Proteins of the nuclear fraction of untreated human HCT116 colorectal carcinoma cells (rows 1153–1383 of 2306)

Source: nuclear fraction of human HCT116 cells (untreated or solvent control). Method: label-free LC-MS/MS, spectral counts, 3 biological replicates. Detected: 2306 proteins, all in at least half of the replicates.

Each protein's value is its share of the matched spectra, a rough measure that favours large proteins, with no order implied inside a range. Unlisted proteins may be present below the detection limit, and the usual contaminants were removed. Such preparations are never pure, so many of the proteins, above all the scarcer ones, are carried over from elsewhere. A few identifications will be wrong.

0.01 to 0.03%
AATF [Q9NY61]; ACTG1 [P63261]; AIMP1 [Q12904]; AIMP2 [Q13155]; AKAP8L [Q9ULX6]; ALDOC [P09972]; ANAPC4 [Q9UJX5]; ANAPC5 [Q9UJX4]; ANKRD17 [O75179]; ANP32A [P39687].
AP1B1 [Q10567]; AP2A2 [O94973]; AP3M1 [Q9Y2T2]; APMAP [Q9HDC9]; ARHGDIA [P52565]; ARL6IP4 [Q66PJ3]; ARPC1B [O15143]; ASH2L [Q9UBL3]; ATIC [P31939]; ATP5PB [P24539].
ATRX [P46100]; BANF1 [O75531]; BLM [P54132]; BMI1 [P35226]; BRD7 [Q9NPI1]; BZW1 [Q7L1Q6]; CACTIN [Q8WUQ7]; CAD [P27708]; CALU [O43852]; CAPN1 [P07384].
CAST [P20810]; CAV2 [P51636]; CCNL2 [Q96S94]; CD44 [P16070]; CDC37 [Q16543]; CDH3 [P22223]; CDK5RAP3 [Q96JB5]; CDK7 [P50613]; CENPF [P49454]; CEP170 [Q5SW79].
CFAP20 [Q9Y6A4]; CFL2 [Q9Y281]; CHD3 [Q12873]; CHTF18 [Q8WVB6]; COIL [P38432]; COPS3 [Q9UNS2]; COPS7A [Q9UBW8]; COPS8 [Q99627]; COX5A [P20674]; COX6B1 [P14854].
CRIP2 [P52943]; CSRP1 [P21291]; CTBP1 [Q13363]; CUL3 [Q13618]; CUSTOS [Q96C57]; CYFIP1 [Q7L576]; DDX50 [Q9BQ39]; DECR1 [Q16698]; DNAJC11 [Q9NVH1]; DNAJC8 [O75937].
DPY30 [Q9C005]; DRG1 [Q9Y295]; EIF4A2 [Q14240]; EIF4E [P06730]; EMC1 [Q8N766]; ENAH [Q8N8S7]; ERI1 [Q8IV48]; ESRP1 [Q6NXG1]; ETF1 [P62495]; EXOSC6 [Q5RKV6].
FAM169A [Q9Y6X4]; FAM98A [Q8NCA5]; FLII [Q13045]; FNBP4 [Q8N3X1]; GANAB [Q14697]; GAR1 [Q9NY12]; GARS1 [P41250]; GART [P22102]; GATAD2B [Q8WXI9]; GDF15 [Q99988].
GLO1 [Q04760]; GTF2H4 [Q92759]; H2AZ1 [P0C0S5]; HARS1 [P12081]; HIRIP3 [Q9BW71]; HK2 [P52789]; HMGB2 [P26583]; HSPB1 [P04792]; JUNB [P17275]; KIAA1671 [Q9BY89].
KNOP1 [Q1ED39]; LARP1 [Q6PKG0]; LARP4 [Q71RC2]; LEMD3 [Q9Y2U8]; LENG8 [Q96PV6]; LETM1 [O95202]; LGALS3 [P17931]; LSM2 [Q9Y333]; MED15 [Q96RN5]; MED16 [Q9Y2X0].
MED17 [Q9NVC6]; MED4 [Q9NPJ6]; MED6 [O75586]; MED8 [Q96G25]; MGST3 [O14880]; MRPL12 [P52815]; MRTO4 [Q9UKD2]; MSI2 [Q96DH6]; MTAP [Q13126]; NAA50 [Q9GZZ1].
NCAPG2 [Q86XI2]; NDUFA11 [Q86Y39]; NELFB [Q8WX92]; NOL11 [Q9H8H0]; NOP9 [Q86U38]; NPLOC4 [Q8TAT6]; NSUN2 [Q08J23]; NUDC [Q9Y266]; NUP210 [Q8TEM1]; NUSAP1 [Q9BXS6].
OCIAD1 [Q9NX40]; OGDH [Q02218]; OLA1 [Q9NTK5]; ORC4 [O43929]; OSBPL8 [Q9BZF1]; PABPN1 [Q86U42]; PALM2AKAP2 [Q9Y2D5]; PARK7 [Q99497]; PARN [O95453]; PCBP2 [Q15366].
PCF11 [O94913]; PDLIM7 [Q9NR12]; PEBP1 [P30086]; PGD [P52209]; PHF3 [Q92576]; PHF5A [Q7RTV0]; PHF6 [Q8IWS0]; PINX1 [Q96BK5]; PLK1 [P53350]; PLOD3 [O60568].
POLR1F [Q3B726]; POLR2E [P19388]; POP4 [O95707]; PPP2CA [P67775]; PRDX2 [P32119]; PRKAR2A [P13861]; PSMB6 [P28072]; PSMB7 [Q99436]; PTBP3 [O95758]; PTCD3 [Q96EY7].
PTK2 [Q05397]; PTRH2 [Q9Y3E5]; PUM3 [Q15397]; PYGL [P06737]; RAD23B [P54727]; RANBP1 [P43487]; RBM19 [Q9Y4C8]; RBM3 [P98179]; RCN1 [Q15293]; RCN2 [Q14257].
REXO4 [Q9GZR2]; RIF1 [Q5UIP0]; RNGTT [O60942]; RPL22 [P35268]; RPL22L1 [Q6P5R6]; RPL27A [P46776]; RPL32 [P62910]; RPP38 [P78345]; RPS23 [P62266]; RPS27 [P42677].
RPS27L [Q71UM5]; RRS1 [Q15050]; RSRC1 [Q96IZ7]; S100A10 [P60903]; S100A14 [Q9HCY8]; SAMD1 [Q6SPF0]; SCYL2 [Q6P3W7]; SEPHS1 [P49903]; SETDB1 [Q15047]; SHCBP1 [Q8NEM2].
SKP1 [P63208]; SLC25A1 [P53007]; SLC25A6 [P12236]; SLFN5 [Q08AF3]; SLX9 [Q9NSI2]; SMARCA1 [P28370]; SMN1 [Q16637]; SMNDC1 [O75940]; SNRPC [P09234]; SOD1 [P00441].
SPECC1L [Q69YQ0]; SPOUT1 [Q5T280]; SPTY2D1 [Q68D10]; SREK1 [Q8WXA9]; SRP14 [P37108]; SRSF3 [P84103]; SRSF4 [Q08170]; SRSF9 [Q13242]; SSR4 [P51571]; STK24 [Q9Y6E0].
STK39 [Q9UEW8]; SUGP2 [Q8IX01]; SUZ12 [Q15022]; TAF15 [Q92804]; TENT4B [Q8NDF8]; TES [Q9UGI8]; THOC7 [Q6I9Y2]; TM9SF4 [Q92544]; TMA16 [Q96EY4]; TMED10 [P49755].
TMED7 [Q9Y3B3]; TMED9 [Q9BVK6]; TMEM214 [Q6NUQ4]; TNPO1 [Q92973]; TPM1 [P09493]; TRA2B [P62995]; TRIR [Q9BQ61]; TRMT112 [Q9UI30]; TRMT6 [Q9UJA5]; TXLNA [P40222].
UBE3A [Q05086]; UBQLN1 [Q9UMX0]; UBXN1 [Q04323]; UQCRB [P14927]; UTP4 [Q969X6]; VASP [P50552]; WDR12 [Q9GZL7]; WRNIP1 [Q96S55]; XRCC1 [P18887]; YTHDF3 [Q7Z739].
ZNF185 [O15231].